Amino acid ABC transporter substrate-binding protein (LPU83_2223) in Rhizobium favelukesii

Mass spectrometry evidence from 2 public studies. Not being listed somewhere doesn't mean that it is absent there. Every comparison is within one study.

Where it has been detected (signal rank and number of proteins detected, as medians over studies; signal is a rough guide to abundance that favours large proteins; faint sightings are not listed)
- cultured cells — #12 of 3300 (1 study)

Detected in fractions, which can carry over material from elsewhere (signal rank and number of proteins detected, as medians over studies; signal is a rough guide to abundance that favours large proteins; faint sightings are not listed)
- cultured cells, culture medium — #4 of 1000 (1 study)
- cultured cells, cytosol — #29 of 1800 (1 study)